Title: Prrg3 Transmembrane gamma-carboxyglutamic acid protein 3, Mus musculus

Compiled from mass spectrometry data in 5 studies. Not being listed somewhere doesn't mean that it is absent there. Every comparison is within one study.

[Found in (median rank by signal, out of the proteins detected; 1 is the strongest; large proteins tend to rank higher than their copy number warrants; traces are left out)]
  dorsal root ganglion [no. 1800 of 8800 (2 studies, 1600 to 2000)]
  sciatic nerve [no. 3900 of 7100 (2 studies, 3700 to 4200)]

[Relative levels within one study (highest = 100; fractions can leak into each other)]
  dorsal root ganglion 100, sciatic nerve 14

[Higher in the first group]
  32 °C vs 37 °C, both in 350 mOsm/l medium [quiescent primary lung fibroblasts from mice, grown to confluence in culture]: 1.5x (n=2)

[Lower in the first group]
  14-week-old vs 4-week-old females [sciatic nerve of C57BL/6J mice]: 2x (n=3)

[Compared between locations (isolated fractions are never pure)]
  dorsal spinal cord vs dorsal root ganglia [Mus musculus]: quantified only in DRG (n=6)